Protein content of whole wild-type C. elegans hermaphrodites on the first day of adulthood (1 to 214 of 4727)

Synchronized wild-type (N2) hermaphrodites were raised on E. coli and moved at the late L4 stage onto plates containing FUdR, which blocks progeny development. They were collected on day 1 of adulthood, washed free of bacteria and lysed in urea. Total protein was measured by label-free mass spectrometry as the input material of a study of protein ubiquitination during ageing.

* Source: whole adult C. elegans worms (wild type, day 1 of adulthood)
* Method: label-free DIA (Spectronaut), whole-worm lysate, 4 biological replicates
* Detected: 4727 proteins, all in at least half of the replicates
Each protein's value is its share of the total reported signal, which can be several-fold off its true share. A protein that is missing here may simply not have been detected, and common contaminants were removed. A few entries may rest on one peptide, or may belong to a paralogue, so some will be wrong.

symbol	accession	protein	amount (%)
act-1/act-3	P0DM41	Actin-1	3.9
eef-1A.1	P53013	Elongation factor 1-alpha	1.7
ant-1.2	O01813	Adenine Nucleotide Translocator	1.3
vit-5	P06125	Vitellogenin-5	1.2
vit-2	P05690	Vitellogenin-2	1.1
vit-6	P18948	Vitellogenin-6	1
lev-11	K8ESC3	Uncharacterized protein	0.9
atp-1	Q9XXK1	ATP synthase subunit alpha, mitochondrial	0.83
mlc-3	P53014	Myosin, essential light chain	0.78
unc-54	P02566	Myosin-4	0.73
his-74	Q27532	Histone H3.3-like type 2	0.66
ant-1.1	O45865	Adenine Nucleotide Translocator	0.55
his-3	P09588	Histone H2A	0.53
rps-26	O45499	Small ribosomal subunit protein eS26	0.5
eef-2	P29691	Elongation factor 2	0.48
hsp-1	P09446	Heat shock protein hsp-1	0.48
F01G4.6	P40614	Phosphate carrier protein, mitochondrial	0.47
clik-1	Q23050	CaLponIn-liKe proteins	0.47
ftt-2	Q20655	14-3-3-like protein 2	0.45
mlc-1	P19625	Myosin regulatory light chain 1	0.45
rpl-28	Q21930	Large ribosomal subunit protein eL28	0.45
prdx-2	A0A0K3AUJ9	Peroxiredoxin prdx-2	0.41
rpl-7A	Q966C6	Large ribosomal subunit protein eL8	0.41
CELE_R09B3.3	O45713	RRM domain-containing protein	0.4
ubq-1/ubq-2	P0CG71	Polyubiquitin-A	0.4
rplp-0	Q93572	Large ribosomal subunit protein uL10	0.39
rpl-10L	Q09533	Large ribosomal subunit protein uL16	0.38
mai-2	O44441	ATPase inhibitor mai-2, mitochondrial	0.38
far-2	P34383	Fatty-acid and retinol-binding protein 2	0.37
F46H5.3	Q10454	Probable arginine kinase F46H5.3	0.37
rpl-13	P91128	Large ribosomal subunit protein eL13	0.36
rpl-8	Q9XVF7	Large ribosomal subunit protein uL2	0.35
rps-28	Q95Y04	Small ribosomal subunit protein eS28	0.35
his-11/his-4	P04255	Histone H2B 1	0.35
rps-2	P51403	Small ribosomal subunit protein uS5	0.34
ahcy-1	P27604	Adenosylhomocysteinase	0.33
C06A8.3	Q17698	SXP/RAL-2 family protein Ani s 5-like cation-binding domain-containing protein	0.31
rps-22	O17218	Ribosomal Protein, Small subunit	0.31
rps-10	O01869	Ribosomal Protein, Small subunit	0.31
rpl-6	P47991	Large ribosomal subunit protein eL6	0.31
unc-15	P10567	Paramyosin	0.3
rpl-35	P34662	Large ribosomal subunit protein uL29	0.3
vha-12	Q19626	V-type proton ATPase subunit B 1	0.29
hsp-4	P20163	Endoplasmic reticulum chaperone BiP homolog	0.29
rpl-18	O45946	Large ribosomal subunit protein eL18	0.29
rps-3A	P48154	Small ribosomal subunit protein eS1	0.29
pdi-2	Q17770	Protein disulfide-isomerase 2	0.28
cpn-3	O01542	Calponin-homology (CH) domain-containing protein	0.28
F58F12.1	Q09544	ATP synthase subunit delta, mitochondrial	0.28
rpl-31	Q9U332	Large ribosomal subunit protein eL31	0.28
rpl-32	B7WN95	Ribosomal Protein, Large subunit	0.27
atp-5	Q17763	ATP synthase subunit	0.27
rps-18	O18240	Ribosomal Protein, Small subunit	0.27
gpd-2	P17329	Glyceraldehyde-3-phosphate dehydrogenase 2	0.27
lec-6	Q9N384	Galectin	0.26
rpl-13A	Q27389	Large ribosomal subunit protein uL13	0.26
rpl-14	Q9XVE9	Ribosomal Protein, Large subunit	0.26
rack-1	Q21215	Small ribosomal subunit protein RACK1	0.25
rps-7	Q23312	Small ribosomal subunit protein eS7	0.25
lec-1	P36573	32 kDa beta-galactoside-binding lectin	0.25
msp-3	Q19832	Major sperm protein 3	0.25
rps-8	P48156	Small ribosomal subunit protein eS8	0.25
alh-8	P52713	Probable methylmalonate-semialdehyde/malonate-semialdehyde dehydrogenase [acylating], mitochondrial	0.25
rps-23	Q19877	Small ribosomal subunit protein uS12	0.25
rps-4	Q9N3X2	Small ribosomal subunit protein eS4	0.25
vdac-1	Q21752	Probable voltage-dependent anion-selective channel	0.24
CELE_Y59E9AR.1	G5EBJ8	Major sperm protein	0.24
ndk-1	Q93576	Nucleoside diphosphate kinase	0.24
atp-4	O16517	ATP synthase subunit	0.24
atp-2	P46561	ATP synthase subunit beta, mitochondrial	0.24
rpl-9	Q95Y90	Large ribosomal subunit protein uL6	0.24
cyn-7	P52015	Peptidyl-prolyl cis-trans isomerase 7	0.23
mdh-2	O02640	Malate dehydrogenase, mitochondrial	0.23
rplp-2.1	O01504	Large ribosomal subunit protein P2	0.23
gdh-1	Q23621	Glutamate dehydrogenase	0.23
eef-1B.1	P34460	Probable elongation factor 1-beta/1-delta 1	0.21
vit-4	P18947	Vitellogenin-4	0.21
tkt-1	O17759	TransKeTolase homolog	0.21
asg-2	Q18803	Probable ATP synthase subunit g 2, mitochondrial	0.2
his-1	P62784	Histone H4	0.2
rpl-21	P34334	Large ribosomal subunit protein eL21	0.2
enol-1	Q27527	Enolase	0.2
eef-1G	P54412	Probable elongation factor 1-gamma	0.2
ucr-1	P98080	Cytochrome b-c1 complex subunit 1, mitochondrial	0.2
pud-1.2	G5EET8	Protein Up-regulated in Daf-2(Gf)	0.19
F27D4.1	Q93615	Probable electron transfer flavoprotein subunit alpha, mitochondrial	0.19
gfi-1	Q94246	GEI-4 (Four) Interacting protein	0.19
rps-6	Q9NEN6	Small ribosomal subunit protein eS6	0.19
rpl-23A.2	Q20647	Large ribosomal subunit protein uL23B	0.19
rpl-3	P50880	Large ribosomal subunit protein uL3	0.19
rpl-22	P52819	Large ribosomal subunit protein eL22	0.18
rpl-7	O01802	Large ribosomal subunit protein uL30	0.18
rpl-26	Q19869	Large ribosomal subunit protein uL24	0.18
act-5	O45815	Actin	0.18
rpl-12	P61866	Large ribosomal subunit protein uL11	0.18
cyc-2.1	P19974	Cytochrome c 2.1	0.18
hsp-3	P27420	Heat shock 70 kDa protein C	0.18
rplp-1	P91913	Large ribosomal subunit protein P1	0.18
rps-19	O18650	Small ribosomal subunit protein eS19	0.18
rps-5	P49041	Small ribosomal subunit protein uS7	0.17
F13B12.1	Q19375	IWS1-like protein	0.17
rpl-11.1	Q94300	Large ribosomal subunit protein uL5A	0.17
isp-1	O44512	Cytochrome b-c1 complex subunit Rieske, mitochondrial	0.17
rps-25	P52821	Small ribosomal subunit protein eS25	0.17
rpl-19	O02639	Large ribosomal subunit protein eL19	0.17
pud-2.1	G5EBF3	Protein Up-regulated in Daf-2(Gf)	0.17
tbb-2	P52275	Tubulin beta-2 chain	0.17
msp-10	P05634	Major sperm protein 10/36/56/76	0.17
rps-13	P51404	Small ribosomal subunit protein uS15	0.17
far-1	P34382	Fatty-acid and retinol-binding protein 1	0.17
tba-1	H2L2E8	Tubulin alpha chain	0.16
rpl-23	P48158	Large ribosomal subunit protein uL14	0.16
ttr-16	P55955	Transthyretin-like protein 16	0.16
rpl-5	P49405	Large ribosomal subunit protein uL18	0.16
cts-1	P34575	Probable citrate synthase, mitochondrial	0.16
acer-1	Q18599	ACEtyl-CoA Regulator	0.16
atp-3	P91283	ATP synthase subunit	0.16
alh-1	Q20780	ALdehyde deHydrogenase	0.16
hsp-6	P11141	Heat shock protein hsp-6	0.16
rpl-15	P91374	Large ribosomal subunit protein eL15	0.16
rps-20	Q8WQA8	Ribosomal Protein, Small subunit	0.16
lbp-6	O01812	Fatty acid-binding protein homolog 6	0.16
ssp-9	Q23058	Sperm-specific class P protein 9/11	0.16
sams-1	O17680	Probable S-adenosylmethionine synthase 1	0.15
CELE_Y69A2AR.18	Q95XJ0	F-ATPase gamma subunit	0.15
rps-16	Q22054	Small ribosomal subunit protein uS9	0.15
vha-8	Q95X44	V-type proton ATPase subunit E	0.15
rpl-10a	Q9N4I4	Large ribosomal subunit protein uL1	0.15
unc-27	Q9GYF1	Troponin I 2	0.15
asp-1	G5EEI4	Aspartic protease 1	0.15
icd-1	Q18885	Transcription factor BTF3 homolog	0.15
unc-87	P37806	Protein unc-87	0.15
smo-1	P55853	Small ubiquitin-related modifier	0.15
rps-21	P49197	Small ribosomal subunit protein eS21	0.15
dim-1	Q18066	Disorganized muscle protein 1	0.14
adh-1	Q17334	Alcohol dehydrogenase 1	0.14
clec-63	O45444	C-type LECtin	0.14
myo-5	Q21000	MYOsin heavy chain structural genes	0.14
rps-14	P48150	Small ribosomal subunit protein uS11	0.14
idh-1	H9G2T4	Isocitrate dehydrogenase	0.14
aldo-2	P46563	Fructose-bisphosphate aldolase 2	0.14
rps-30	Q18231	40S ribosomal protein S30	0.14
CELE_Y37E3.8	Q9BKU5	Large ribosomal subunit protein uL15	0.14
rpl-34	A3QMC5	Ribosomal Protein, Large subunit	0.14
hsp-60	P50140	Chaperonin homolog Hsp-60, mitochondrial	0.14
CELE_F13D2.1	K8ESF0	Alpha-2-macroglobulin domain-containing protein	0.14
par-5	P41932	14-3-3-like protein 1	0.13
lec-2	Q20684	32 kDa GBP	0.13
ifb-1	Q19289	Intermediate filament protein ifb-1	0.13
rps-9	Q20228	Small ribosomal subunit protein uS4	0.13
anc-1	Q9N4M4	Nuclear anchorage protein 1	0.13
vha-10	P91303	Probable V-type proton ATPase subunit G	0.13
acbp-1	O01805	Acyl-CoA-binding protein homolog 1	0.13
tnt-2	Q7Z072	TropoNin T	0.13
tct-1	Q93573	Translationally-controlled tumor protein homolog	0.13
iff-1	P34563	Eukaryotic translation initiation factor 5A-1	0.12
pck-2	O02286	Phosphoenolypyruvate CarboxyKinase	0.12
ugt-46	Q10941	Putative UDP-glucuronosyltransferase ugt-46	0.12
aldo-1	P54216	Fructose-bisphosphate aldolase 1	0.12
CELE_ZC247.1	G5EBP5	63 kDa sperm flagellar membrane protein	0.12
aco-2	P34455	Probable aconitate hydratase, mitochondrial	0.12
hpo-18	O16298	ATP synthase subunit epsilon, mitochondrial	0.12
icd-2	Q86S66	Nascent polypeptide-associated complex subunit alpha	0.12
tpi-1	Q10657	Triosephosphate isomerase	0.12
icl-1	Q10663	Bifunctional glyoxylate cycle protein	0.12
gst-24	Q93694	Glutathione S-Transferase	0.12
sca-1	G5EEK8	Calcium-transporting ATPase	0.12
rpl-36A	P48166	Large ribosomal subunit protein eL42	0.12
pdi-3	G5ED07	Protein disulfide-isomerase	0.12
R05D3.6	P34539	Putative ATP synthase subunit epsilon, mitochondrial	0.11
CELE_Y37D8A.19	Q9XWU9	Secreted protein	0.11
rps-15	Q9XVP0	Small ribosomal subunit protein uS19	0.11
cyn-5	P52013	Peptidyl-prolyl cis-trans isomerase 5	0.11
vgln-1	Q17832	ViGiLN homolog	0.11
crt-1	P27798	Calreticulin	0.11
got-1.2	Q22067	Aspartate aminotransferase, cytoplasmic	0.11
CELE_Y22D7AL.10	Q965Q1	10 kDa heat shock protein, mitochondrial	0.11
his-71/his-72	Q10453	Histone H3.3 type 1	0.11
rpl-24	O01868	Large ribosomal subunit protein eL24	0.11
rpl-30	Q9XWS4	Ribosomal Protein, Large subunit	0.1
rpl-36	P49181	Large ribosomal subunit protein eL36	0.1
mdh-1	Q9UAV5	Malate dehydrogenase, cytoplasmic	0.1
inf-1	P27639	Eukaryotic initiation factor 4A	0.1
abcf-1	Q19554	ABC transporter, class F	0.099
hsp-90	Q18688	Heat shock protein 90	0.098
ttr-15	Q22288	Transthyretin-like protein 15	0.097
lmn-1	Q21443	Lamin-1	0.097
eat-6	P90735	Sodium/potassium-transporting ATPase subunit alpha	0.097
gta-1	Q21217	Probable 4-aminobutyrate aminotransferase, mitochondrial	0.097
nap-1	Q19007	Nucleosome Assembly Protein	0.096
cey-4	G5EDV3	C. Elegans Y-box	0.096
lmp-1	Q11117	LAMP family protein lmp-1	0.096
rpl-17	Q9BL19	Large ribosomal subunit protein uL22	0.095
elo-1	G5EEE5	Long chain fatty acid elongase 1	0.094
CELE_T20D3.2	O01254	DUF19 domain-containing protein	0.093
F08B12.4	Q19191	Uncharacterized protein F08B12.4	0.093
CELE_W01D2.1	O62388	Ribosomal protein L37	0.093
fum-1	O17214	Probable fumarate hydratase, mitochondrial	0.093
ifb-2	Q19286	Intermediate filament protein ifb-2	0.092
htz-1	Q27511	Histone H2A.V	0.092
CELE_D1086.10	B1Q273	DUF281 domain-containing protein	0.092
pyp-1	Q18680	Inorganic pyrophosphatase 1	0.091
snu-13	Q21568	Small nuclear ribonucleoprotein associated homolog 13	0.09
ran-1	O17915	GTP-binding nuclear protein ran-1	0.09
ctsa-1.1	P52717	Serine carboxypeptidase ctsa-1.1	0.088
CELE_F45H10.2	O45525	Cytochrome b-c1 complex subunit 8	0.087
CELE_F59B1.2	O61880	Secreted protein	0.087
rps-3	P48152	Small ribosomal subunit protein uS3	0.086
ttr-51	O62289	TransThyretin-Related family domain	0.085
msd-2	G5EEJ7	Major Sperm protein Domain containing	0.084
rps-0	P46769	Small ribosomal subunit protein uS2	0.083
vha-13	Q9XW92	V-type proton ATPase catalytic subunit A	0.083
sip-1	Q20363	Stress-induced protein 1	0.083
ifc-2	Q21067	Intermediate filament protein ifc-2	0.083

Actin, elongation factor 1-alpha and the mitochondrial ADP/ATP carrier ant-1.2 lead the list, followed closely by the vitellogenins vit-5, vit-2 and vit-6. These are yolk proteins made in the intestine and loaded into oocytes. Body-wall muscle components such as myosin heavy chain unc-54, the myosin light chains and paramyosin also rank high, as expected for an extract of whole animals that mixes all tissues.